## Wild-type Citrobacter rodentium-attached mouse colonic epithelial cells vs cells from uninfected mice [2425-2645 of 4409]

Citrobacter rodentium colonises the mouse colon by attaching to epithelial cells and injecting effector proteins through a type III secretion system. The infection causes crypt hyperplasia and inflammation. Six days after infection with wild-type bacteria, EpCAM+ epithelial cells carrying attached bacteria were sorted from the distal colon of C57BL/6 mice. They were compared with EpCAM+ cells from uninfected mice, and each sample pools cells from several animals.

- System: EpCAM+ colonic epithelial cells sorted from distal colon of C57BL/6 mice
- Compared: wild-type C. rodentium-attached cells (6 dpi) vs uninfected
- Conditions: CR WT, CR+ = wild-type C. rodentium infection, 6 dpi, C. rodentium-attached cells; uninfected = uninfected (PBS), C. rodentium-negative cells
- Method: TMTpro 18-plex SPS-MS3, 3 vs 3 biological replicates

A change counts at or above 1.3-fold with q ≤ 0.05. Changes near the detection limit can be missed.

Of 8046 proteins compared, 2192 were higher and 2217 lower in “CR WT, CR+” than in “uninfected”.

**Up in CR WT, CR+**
gene name	accession	description	matched species	factor	replicates agreeing	q
Mak16	Q8BGS0	Protein MAK16 homolog	Mus musculus	2x	3/3	0.0002
Selenok	Q9JLJ1	Selenoprotein K	Mus musculus	2x	3/3	0.001
Cfb	P04186	Complement factor B	Mus musculus	2x	3/3	9e-05
S100a11	P50543	Protein S100-A11	Mus musculus	2x	3/3	0.0005
Hm13	Q9D8V0	Signal peptide peptidase	Mus musculus	2x	3/3	9e-05
Kif4	P33174	Chromosome-associated kinesin KIF4	Mus musculus	2x	3/3	0.0002
Lyar	Q08288	Cell growth-regulating nucleolar protein	Mus musculus	2x	3/3	0.0002
Shmt2	Q9CZN7	Serine hydroxymethyltransferase, mitochondrial	Mus musculus	2x	3/3	0.0001
Amfr	Q9R049	E3 ubiquitin-protein ligase AMFR	Mus musculus	2x	3/3	0.001
Stx18	Q8VDS8	Syntaxin-18	Mus musculus	2x	3/3	0.0001
Nop53	Q8BK35	Ribosome biogenesis protein NOP53	Mus musculus	2x	3/3	0.0002
Acp3	Q8CE08	Prostatic acid phosphatase	Mus musculus	2x	3/3	0.0001
Flvcr1	B2RXV4	Choline/ethanolamine transporter FLVCR1	Mus musculus	2x	3/3	0.003
Eloa	Q8CB77	Elongin-A	Mus musculus	2x	3/3	0.0005
Slc4a7	Q8BTY2	Sodium bicarbonate cotransporter 3	Mus musculus	1.9x	3/3	0.0003
Plk1	Q07832	Serine/threonine-protein kinase PLK1	Mus musculus	1.9x	3/3	0.005
Col1a2	Q01149	Collagen alpha-2(I) chain	Mus musculus	1.9x	3/3	0.02
Strn	O55106	Striatin	Mus musculus	1.9x	3/3	0.0004
Plpp5	Q3UMZ3	Phospholipid phosphatase 5	Mus musculus	1.9x	3/3	0.0007
Cd55	Q61475	Complement decay-accelerating factor, GPI-anchored	Mus musculus	1.9x	3/3	0.002
Lrrc41	Q8K1C9	Leucine-rich repeat-containing protein 41	Mus musculus	1.9x	3/3	0.0007
Arnt	P53762	Aryl hydrocarbon receptor nuclear translocator	Mus musculus	1.9x	3/3	0.008
Ddx21	Q9JIK5	Nucleolar RNA helicase 2	Mus musculus	1.9x	3/3	0.0004
Cnnm2	Q3TWN3	Metal transporter CNNM2	Mus musculus	1.9x	3/3	0.0002
B3gnt3	Q5JCS9	N-acetyllactosaminide beta-1,3-N-acetylglucosaminyltransferase 3	Mus musculus	1.9x	3/3	9e-05
Gabarapl2	P60521	Gamma-aminobutyric acid receptor-associated protein-like 2	Mus musculus	1.9x	3/3	0.0003
Gnl3	Q8CI11	Guanine nucleotide-binding protein-like 3	Mus musculus	1.9x	3/3	0.0001
Mospd3	Q8BGG6	Motile sperm domain-containing protein 3	Mus musculus	1.9x	3/3	0.002
Smc4	Q8CG47	Structural maintenance of chromosomes protein 4	Mus musculus	1.9x	3/3	0.0002
Reep5	Q60870	Receptor expression-enhancing protein 5	Mus musculus	1.9x	3/3	0.0009
Diablo	Q9JIQ3	Diablo IAP-binding mitochondrial protein	Mus musculus	1.9x	3/3	0.004
Ginm1	Q91WR6	Glycoprotein integral membrane protein 1	Mus musculus	1.9x	3/3	0.001
Rpa1	Q8VEE4	Replication protein A 70 kDa DNA-binding subunit	Mus musculus	1.9x	3/3	0.0002
Far2	Q7TNT2	Fatty acyl-CoA reductase 2	Mus musculus	1.9x	3/3	0.002
Acsl4	Q9QUJ7	Long-chain-fatty-acid--CoA ligase 4	Mus musculus	1.9x	3/3	0.0005
Hs6st1	Q9QYK5	Heparan-sulfate 6-O-sulfotransferase 1	Mus musculus	1.9x	3/3	0.001
Zdhhc12	Q8VC90	Palmitoyltransferase ZDHHC12	Mus musculus	1.9x	3/3	0.005
Zfp36l1	P23950	mRNA decay activator protein ZFP36L1	Mus musculus	1.9x	3/3	0.03
Aldh18a1	Q9Z110	Delta-1-pyrroline-5-carboxylate synthase	Mus musculus	1.9x	3/3	0.0001
Mcm3	P25206	DNA replication licensing factor MCM3	Mus musculus	1.9x	3/3	0.0002
Polr1e	Q8K202	DNA-directed RNA polymerase I subunit RPA49	Mus musculus	1.9x	3/3	0.0006
Lgmn	O89017	Legumain	Mus musculus	1.9x	3/3	0.003
Brwd3	A2AHJ4	Bromodomain and WD repeat-containing protein 3	Mus musculus	1.9x	3/3	0.0002
Ckap4	Q8BMK4	Cytoskeleton-associated protein 4	Mus musculus	1.9x	3/3	0.0001
Rrm1	P07742	Ribonucleoside-diphosphate reductase large subunit	Mus musculus	1.9x	3/3	0.001
Kri1	Q8VDQ9	Protein KRI1 homolog	Mus musculus	1.9x	3/3	0.0004
Tcof1	O08784	Treacle protein	Mus musculus	1.9x	3/3	0.01
Slc6a9	P28571	Sodium- and chloride-dependent glycine transporter 1	Mus musculus	1.9x	3/3	0.0006
Mtdh	Q80WJ7	Protein LYRIC	Mus musculus	1.9x	3/3	0.0003
Slc7a1	Q09143	High affinity cationic amino acid transporter 1	Mus musculus	1.9x	3/3	0.0007
Lpgat1	Q91YX5	Acyl-CoA:lysophosphatidylglycerol acyltransferase 1	Mus musculus	1.9x	3/3	0.001
Dnajc22	Q8CHS2	DnaJ homolog subfamily C member 22	Mus musculus	1.9x	3/3	0.0004
Clpb	Q60649	Mitochondrial disaggregase	Mus musculus	1.9x	3/3	0.0006
Cep43	Q66JX5	Centrosomal protein 43	Mus musculus	1.9x	3/3	0.002
Suox	Q8R086	Sulfite oxidase, mitochondrial	Mus musculus	1.9x	3/3	0.01
Galnt3	P70419	Polypeptide N-acetylgalactosaminyltransferase 3	Mus musculus	1.9x	3/3	0.0002
Creld2	Q9CYA0	Protein disulfide isomerase Creld2	Mus musculus	1.9x	3/3	0.0002
Kif14	L0N7N1	Kinesin-like protein KIF14	Mus musculus	1.9x	3/3	0.005
Phldb2	Q8K1N2	Pleckstrin homology-like domain family B member 2	Mus musculus	1.9x	3/3	0.01
Timm8b	P62077	Mitochondrial import inner membrane translocase subunit Tim8 B	Mus musculus	1.9x	3/3	0.01
Rsl24d1	Q99L28	Probable ribosome biogenesis protein RLP24	Mus musculus	1.9x	3/3	0.0004
Pwp1	Q99LL5	Periodic tryptophan protein 1 homolog	Mus musculus	1.9x	3/3	0.0005
Fgfr1op2	Q9CRA9	FGFR1 oncogene partner 2 homolog	Mus musculus	1.8x	3/3	0.0006
Baiap2	Q8BKX1	BAR/IMD domain-containing adapter protein 2	Mus musculus	1.8x	3/3	0.0009
Jarid2	Q62315	Protein Jumonji	Mus musculus	1.8x	3/3	0.0002
Dhrs3	O88876	Short-chain dehydrogenase/reductase 3	Mus musculus	1.8x	3/3	0.001
Haspin	Q9Z0R0	Serine/threonine-protein kinase haspin	Mus musculus	1.8x	3/3	0.003
Ccdc167	Q9D162	Coiled-coil domain-containing protein 167	Mus musculus	1.8x	3/3	0.0008
Txndc15	Q6P6J9	Thioredoxin domain-containing protein 15	Mus musculus	1.8x	3/3	0.0003
Noc2l	Q9WV70	Nucleolar complex protein 2 homolog	Mus musculus	1.8x	3/3	0.0002
Dnajc15	Q78YY6	DnaJ homolog subfamily C member 15	Mus musculus	1.8x	3/3	0.004
Agps	Q8C0I1	Alkyldihydroxyacetonephosphate synthase, peroxisomal	Mus musculus	1.8x	3/3	0.0002
Pwp2	Q8BU03	Periodic tryptophan protein 2 homolog	Mus musculus	1.8x	3/3	0.0006
Smyd2	Q8R5A0	N-lysine methyltransferase SMYD2	Mus musculus	1.8x	3/3	0.002
Slc41a3	Q921R8	Solute carrier family 41 member 3	Mus musculus	1.8x	3/3	0.002
Fam136a	Q9CR98	Protein FAM136A	Mus musculus	1.8x	3/3	0.004
Wls	Q6DID7	Protein wntless homolog	Mus musculus	1.8x	3/3	0.001
hslJ	D2TK64	Heat shock protein	Citrobacter rodentium	1.8x	3/3	0.006
Stx5	Q8K1E0	Syntaxin-5	Mus musculus	1.8x	3/3	0.0002
Cpox	P36552	Oxygen-dependent coproporphyrinogen-III oxidase, mitochondrial	Mus musculus	1.8x	3/3	0.004
Card14	Q99KF0	Caspase recruitment domain-containing protein 14	Mus musculus	1.8x	3/3	0.0005
Edem2	Q8BJT9	ER degradation-enhancing alpha-mannosidase-like protein 2	Mus musculus	1.8x	3/3	0.0004
Sumf1	Q8R0F3	Formylglycine-generating enzyme	Mus musculus	1.8x	3/3	0.002
Cgnl1	Q6AW69	Cingulin-like protein 1	Mus musculus	1.8x	3/3	0.0007
Tmem214	Q8BM55	Transmembrane protein 214	Mus musculus	1.8x	3/3	0.0002
Lrrfip1	Q3UZ39	Leucine-rich repeat flightless-interacting protein 1	Mus musculus	1.8x	3/3	0.0004
Lsg1	Q3UM18	Large subunit GTPase 1 homolog	Mus musculus	1.8x	3/3	0.0005
Entpd7	Q3TCT4	Ectonucleoside triphosphate diphosphohydrolase 7	Mus musculus	1.8x	3/3	0.002
Utp3	Q9JI13	Something about silencing protein 10	Mus musculus	1.8x	3/3	0.0006
Cyba	Q61462	Cytochrome b-245 light chain	Mus musculus	1.8x	3/3	0.0007
Ly96	Q9JHF9	Lymphocyte antigen 96	Mus musculus	1.8x	3/3	0.002
Jund	P15066	Transcription factor JunD	Mus musculus	1.8x	3/3	0.01
Tap1	P21958	Antigen peptide transporter 1	Mus musculus	1.8x	3/3	0.0003
Sdad1	Q80UZ2	Protein SDA1 homolog	Mus musculus	1.8x	3/3	0.002
Ikzf2	P81183	Zinc finger protein Helios	Mus musculus	1.8x	3/3	0.002
Mrm3	Q5ND52	rRNA methyltransferase 3, mitochondrial	Mus musculus	1.8x	3/3	0.004
Polk	Q9QUG2	DNA polymerase kappa	Mus musculus	1.8x	3/3	0.005
Os9	Q8K2C7	Protein OS-9	Mus musculus	1.8x	3/3	0.0004
Ripk3	Q9QZL0	Receptor-interacting serine/threonine-protein kinase 3	Mus musculus	1.8x	3/3	0.0003
Mcm5	P49718	DNA replication licensing factor MCM5	Mus musculus	1.8x	3/3	0.0002
Vamp8	O70404	Vesicle-associated membrane protein 8	Mus musculus	1.8x	3/3	0.004
Dnttip2	Q8R2M2	Deoxynucleotidyltransferase terminal-interacting protein 2	Mus musculus	1.8x	3/3	0.001
Srrm2	Q8BTI8	Serine/arginine repetitive matrix protein 2	Mus musculus	1.8x	3/3	0.0008
Zc3h13	E9Q784	Zinc finger CCCH domain-containing protein 13	Mus musculus	1.8x	3/3	0.0006
Grwd1	Q810D6	Glutamate-rich WD repeat-containing protein 1	Mus musculus	1.8x	3/3	0.003
Epn2	Q8CHU3	Epsin-2	Mus musculus	1.8x	3/3	0.002
Krr1	Q8BGA5	KRR1 small subunit processome component homolog	Mus musculus	1.8x	3/3	0.001
Slc1a1	P51906	Excitatory amino acid transporter 3	Mus musculus	1.8x	3/3	0.002
Golm1	Q91XA2	Golgi membrane protein 1	Mus musculus	1.8x	3/3	0.0005
Itprid2	Q922B9	Protein ITPRID2	Mus musculus	1.8x	3/3	0.0003

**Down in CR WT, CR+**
gene	protein id	name	factor	replicates agreeing	q
Hsd17b10	O08756	3-hydroxyacyl-CoA dehydrogenase type-2	1.7x	3/3	0.001
Ppp1r13l	Q5I1X5	RelA-associated inhibitor	1.7x	3/3	0.004
Ist1	Q9CX00	IST1 homolog	1.7x	3/3	0.003
Tsc1	Q9EP53	Hamartin	1.7x	3/3	0.002
Ndufb11	O09111	NADH dehydrogenase [ubiquinone] 1 beta subcomplex subunit 11, mitochondrial	1.7x	3/3	0.0008
Usp40	Q8BWR4	Ubiquitin carboxyl-terminal hydrolase 40	1.7x	3/3	0.001
Sdha	Q8K2B3	Succinate dehydrogenase [ubiquinone] flavoprotein subunit, mitochondrial	1.7x	3/3	0.002
Cisd1	Q91WS0	CDGSH iron-sulfur domain-containing protein 1	1.7x	3/3	0.004
Ppcs	Q8VDG5	Phosphopantothenate--cysteine ligase	1.7x	3/3	0.001
Samm50	Q8BGH2	Sorting and assembly machinery component 50 homolog	1.7x	3/3	0.0008
Sdhaf1	Q3U276	Succinate dehydrogenase assembly factor 1, mitochondrial	1.7x	3/3	0.005
Acss1	Q99NB1	Acetyl-coenzyme A synthetase 2-like, mitochondrial	1.7x	3/3	0.001
Nmral1	Q8K2T1	NmrA-like family domain-containing protein 1	1.7x	3/3	0.002
Rnf14	Q9JI90	E3 ubiquitin-protein ligase RNF14	1.7x	3/3	0.0005
Nadk2	Q8C5H8	NAD kinase 2, mitochondrial	1.7x	3/3	0.001
Lyrm4	Q8K215	LYR motif-containing protein 4	1.7x	3/3	0.0006
Cpne1	Q8C166	Copine-1	1.7x	3/3	0.003
Rps6ka3	P18654	Ribosomal protein S6 kinase alpha-3	1.7x	3/3	0.002
Idh1	O88844	Isocitrate dehydrogenase [NADP] cytoplasmic	1.7x	3/3	0.0006
Agpat3	Q9D517	1-acyl-sn-glycerol-3-phosphate acyltransferase gamma	1.7x	3/3	0.002
Tank	P70347	TRAF family member-associated NF-kappa-B activator	1.7x	3/3	0.004
Ube2d3	P61079	Ubiquitin-conjugating enzyme E2 D3	1.7x	3/3	0.002
Ap3d1	O54774	AP-3 complex subunit delta-1	1.7x	3/3	0.001
Fh	P97807	Fumarate hydratase, mitochondrial	1.7x	3/3	0.002
Oxct1	Q9D0K2	Succinyl-CoA:3-ketoacid coenzyme A transferase 1, mitochondrial	1.7x	3/3	0.002
Rpl12	P35979	Large ribosomal subunit protein uL11	1.7x	3/3	0.0005
Commd1	Q8K4M5	COMM domain-containing protein 1	1.7x	3/3	0.001
Man2b2	O54782	Epididymis-specific alpha-mannosidase	1.7x	3/3	0.0007
Mlxip	Q2VPU4	MLX-interacting protein	1.7x	3/3	0.002
Lnx1	O70263	E3 ubiquitin-protein ligase LNX	1.7x	3/3	0.02
Ndufa6	Q9CQZ5	NADH dehydrogenase [ubiquinone] 1 alpha subcomplex subunit 6	1.7x	3/3	0.0008
Fkbp3	Q62446	Peptidyl-prolyl cis-trans isomerase FKBP3	1.7x	3/3	0.02
Bdh1	Q80XN0	D-beta-hydroxybutyrate dehydrogenase, mitochondrial	1.7x	3/3	0.002
Commd2	Q8BXC6	COMM domain-containing protein 2	1.7x	3/3	0.007
Mpc1	P63030	Mitochondrial pyruvate carrier 1	1.7x	3/3	0.003
Prkag1	O54950	5'-AMP-activated protein kinase subunit gamma-1	1.7x	3/3	0.009
Trim12a	Q99PQ1	Tripartite motif-containing protein 12A	1.7x	3/3	0.002
Pdlim5	Q8CI51	PDZ and LIM domain protein 5	1.7x	3/3	0.0005
Usp53	P15975	Ubiquitin carboxyl-terminal hydrolase 53	1.7x	3/3	0.001
Bsdc1	Q80Y55	BSD domain-containing protein 1	1.7x	3/3	0.005
Cobl	Q5NBX1	Protein cordon-bleu	1.7x	3/3	0.0006
Ferry3	Q91YN0	FERRY endosomal RAB5 effector complex subunit 3	1.7x	3/3	0.009
Ank3	G5E8K5	Ankyrin-3	1.7x	3/3	0.0008
Smap2	Q7TN29	Stromal membrane-associated protein 2	1.7x	3/3	0.0009
Mvb12a	Q78HU3	Multivesicular body subunit 12A	1.7x	3/3	0.002
Lactb2	Q99KR3	Endoribonuclease LACTB2	1.6x	3/3	0.0008
Dlat	Q8BMF4	Dihydrolipoyllysine-residue acetyltransferase component of pyruvate dehydrogenase complex, mitochondrial	1.6x	3/3	0.0008
Ptbp1	P17225	Polypyrimidine tract-binding protein 1	1.6x	3/3	0.002
Ndufc2	Q9CQ54	NADH dehydrogenase [ubiquinone] 1 subunit C2	1.6x	3/3	0.002
Ndufa12	Q7TMF3	NADH dehydrogenase [ubiquinone] 1 alpha subcomplex subunit 12	1.6x	3/3	0.002
Mapre1	Q61166	Microtubule-associated protein RP/EB family member 1	1.6x	3/3	0.001
Rybp	Q8CCI5	RING1 and YY1-binding protein	1.6x	3/3	0.0007
Zrsr2-ps1	Q64707	U2 small nuclear ribonucleoprotein auxiliary factor 35 kDa subunit-related protein 2-like	1.6x	3/3	0.008
Map2k7	Q8CE90	Dual specificity mitogen-activated protein kinase kinase 7	1.6x	3/3	0.002
Bloc1s1	O55102	Biogenesis of lysosome-related organelles complex 1 subunit 1	1.6x	3/3	0.007
Phactr4	Q501J7	Phosphatase and actin regulator 4	1.6x	3/3	0.001
Znf22	Q9ERU3	Zinc finger protein 22	1.6x	3/3	0.006
Trmt112	Q9DCG9	Multifunctional methyltransferase subunit TRM112-like protein	1.6x	3/3	0.004
Uchl3	Q9JKB1	Ubiquitin carboxyl-terminal hydrolase isozyme L3	1.6x	3/3	0.007
Eif4b	Q8BGD9	Eukaryotic translation initiation factor 4B	1.6x	3/3	0.003
Taldo1	Q93092	Transaldolase	1.6x	3/3	0.007
Ppp6r1	Q7TSI3	Serine/threonine-protein phosphatase 6 regulatory subunit 1	1.6x	3/3	0.001
Rhot2	Q8JZN7	Mitochondrial Rho GTPase 2	1.6x	3/3	0.0006
Samd1	D3YXK1	Sterile alpha motif domain-containing protein 1	1.6x	3/3	0.006
Osbpl9	A2A8Z1	Oxysterol-binding protein-related protein 9	1.6x	3/3	0.001
Celf1	P28659	CUGBP Elav-like family member 1	1.6x	3/3	0.002
Ndufa8	Q9DCJ5	NADH dehydrogenase [ubiquinone] 1 alpha subcomplex subunit 8	1.6x	3/3	0.001
Cyp2f2	P33267	Cytochrome P450 2F2	1.6x	3/3	0.002
Tbc1d15	Q9CXF4	TBC1 domain family member 15	1.6x	3/3	0.0008
Pa2g4	P50580	Proliferation-associated protein 2G4	1.6x	3/3	0.001
Pc	Q05920	Pyruvate carboxylase, mitochondrial	1.6x	3/3	0.002
Tfam	P40630	Transcription factor A, mitochondrial	1.6x	3/3	0.001
Enpep	P16406	Glutamyl aminopeptidase	1.6x	3/3	0.01
Prkaa2	Q8BRK8	5'-AMP-activated protein kinase catalytic subunit alpha-2	1.6x	3/3	0.003
Nrbp1	Q99J45	Nuclear receptor-binding protein	1.6x	3/3	0.002
Lims1	Q99JW4	LIM and senescent cell antigen-like-containing domain protein 1	1.6x	3/3	0.0007
Mief1	Q8BGV8	Mitochondrial dynamics protein MID51	1.6x	3/3	0.004
Msra	Q9D6Y7	Mitochondrial peptide methionine sulfoxide reductase	1.6x	3/3	0.001
Ndufb5	Q9CQH3	NADH dehydrogenase [ubiquinone] 1 beta subcomplex subunit 5, mitochondrial	1.6x	3/3	0.0009
Gcdh	Q60759	Glutaryl-CoA dehydrogenase, mitochondrial	1.6x	3/3	0.001
Ppid	Q9CR16	Peptidyl-prolyl cis-trans isomerase D	1.6x	3/3	0.002
Mecp2	Q9Z2D6	Methyl-CpG-binding protein 2	1.6x	3/3	0.0008
Tnpo3	Q6P2B1	Transportin-3	1.6x	3/3	0.001
Uqcrq	Q9CQ69	Cytochrome b-c1 complex subunit 8	1.6x	3/3	0.001
Eeig1	Q78T81	Early estrogen-induced gene 1 protein	1.6x	3/3	0.01
Nit1	Q8VDK1	Deaminated glutathione amidase	1.6x	3/3	0.004
Anxa5	P48036	Annexin A5	1.6x	3/3	0.0007
Hdhd5	Q91WM2	Haloacid dehalogenase-like hydrolase domain-containing 5	1.6x	3/3	0.003
Nek1	P51954	Serine/threonine-protein kinase Nek1	1.6x	3/3	0.003
Lmnb2	P21619	Lamin-B2	1.6x	3/3	0.0008
Mfge8	P21956	Lactadherin	1.6x	3/3	0.01
Sytl1	Q99N80	Synaptotagmin-like protein 1	1.6x	3/3	0.0008
Galc	P54818	Galactocerebrosidase	1.6x	3/3	0.003
Naga	Q9QWR8	Alpha-N-acetylgalactosaminidase	1.6x	3/3	0.001
Tiprl	Q8BH58	TIP41-like protein	1.6x	3/3	0.002
Ate1	Q9Z2A5	Arginyl-tRNA--protein transferase 1	1.6x	3/3	0.003
Tom1l2	Q5SRX1	TOM1-like protein 2	1.6x	3/3	0.0008
Sae1	Q9R1T2	SUMO-activating enzyme subunit 1	1.6x	3/3	0.003
Psme2	P97372	Proteasome activator complex subunit 2	1.6x	3/3	0.007
Samd9l	Q69Z37	Sterile alpha motif domain-containing protein 9-like	1.6x	3/3	0.0008
Dgkz	Q80UP3	Diacylglycerol kinase zeta	1.6x	3/3	0.0008
Tmem53	Q9D0Z3	Transmembrane protein 53	1.6x	3/3	0.003
Rptor	Q8K4Q0	Regulatory-associated protein of mTOR	1.6x	3/3	0.003
Akt1	P31750	RAC-alpha serine/threonine-protein kinase	1.6x	3/3	0.002
As3mt	Q91WU5	Arsenite methyltransferase	1.6x	3/3	0.002
Chordc1	Q9D1P4	Cysteine and histidine-rich domain-containing protein 1	1.6x	3/3	0.004
Irak2	Q8CFA1	Interleukin-1 receptor-associated kinase-like 2	1.6x	3/3	0.0009
Hdgf	P51859	Hepatoma-derived growth factor	1.6x	3/3	0.0006
Slc25a5	P51881	ADP/ATP translocase 2	1.6x	3/3	0.002
Sh3glb2	Q8R3V5	Endophilin-B2	1.6x	3/3	0.0009
Ptpn3	A2ALK8	Tyrosine-protein phosphatase non-receptor type 3	1.6x	3/3	0.0006